Mis18a, Protein Mis18-alpha, Mus musculus

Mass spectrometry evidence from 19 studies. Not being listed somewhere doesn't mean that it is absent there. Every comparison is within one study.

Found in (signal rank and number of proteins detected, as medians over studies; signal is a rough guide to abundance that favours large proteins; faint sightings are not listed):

  morula — no. 1200 of 3300 (1 study)
  bone marrow monocytes — no. 2400 of 4200 (1 study)
  spermatocytes — no. 3400 of 7000 (1 study)
  ML-1 cells — no. 3800 of 7100 (1 study)
  embryonic stem cells — no. 3600 of 6200 (4 studies, 2100 to 5400)
  neural progenitor cells — no. 3700 of 6300 (1 study)
  lymph node T cells — no. 4600 of 7000 (1 study)
  T cells — no. 4900 of 7400 (1 study)
  spermatogonia — no. 4800 of 7300 (1 study)

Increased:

  anti-IgM + anti-CD40 + IL-4 (40 h) vs naive — B cells purified from lymph nodes of adult C57BL/6 mice — quantified only in IgM + CD40 + IL-4 (n=3)
  anti-IgM + IL-4 (40 h) vs naive — B cells purified from lymph nodes of adult C57BL/6 mice — quantified only in IgM + IL-4 (n=3)

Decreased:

  rapamycin vs no rapamycin, both with anti-IgM + anti-CD40 + IL-4 — primary B cells from mouse lymph nodes, activated in culture — quantified only in IgM+CD40+IL-4 (n=3)
  48 h of epiblast-like cell induction vs untreated — mouse embryonic stem cells (E14TG2a) differentiated towards epiblast-like cells — 1.6× (n=4)
  72 h of epiblast-like cell induction vs untreated — mouse embryonic stem cells (E14TG2a) differentiated towards epiblast-like cells — 2.1× (n=4)
  72 h vs 0 h — mouse embryonic stem cell-derived gastruloids — quantified only in 0 h (n=3)
  120 h vs 0 h — mouse embryonic stem cell-derived gastruloids — quantified only in 0 h (n=3)
  CpG vs mock — MutuDC dendritic cell line from mouse — 2.3× (n=3)

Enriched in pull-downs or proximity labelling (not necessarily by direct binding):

  flow-sorted mitotic chromosomes vs mitotic lysate pellet — mitotic lysate pellet of metaphase-arrested mouse E14Tg2a embryonic stem cells — 4.1× (n=3)
  H3K9me3-targeted ProtA-Turbo vs IgG-targeted control, in Suv39h wild-type cells — streptavidin pull-downs after antibody-targeted ProtA-Turbo biotinylation in mouse embryonic stem cells — 3.2× (n=2)
  H3K9me3-targeted ProtA-Turbo vs IgG-targeted control, in Suv39h1/2 double knockout cells — streptavidin pull-downs after antibody-targeted ProtA-Turbo biotinylation in mouse embryonic stem cells — 2.6× (n=3)

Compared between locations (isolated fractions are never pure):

  CD11b-high vs CD11b-low precursors, both from control mice — Mus musculus bone marrow monocytes — quantified only in hOCP control (n=4)

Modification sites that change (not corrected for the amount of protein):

  S5 phosphorylation (Q9CZJ6): JAK2 V617F vs wild-type JAK2, both untreated — mouse Ba/F3 pro-B cells expressing JAK2 — 1.8× lower (n=4)
  S5 phosphorylation (Q9CZJ6): etoposide (0.5 µM, 4 h) vs untreated — mouse embryonic stem cells grown in SILAC medium — 1.6× lower (n=2)
  S5 phosphorylation (Q9CZJ6): day 3 vs day 1 after plating, Erk1 R84H — mouse NIH3T3 cell clones stably expressing human Erk1 — 2.1× lower (n=3)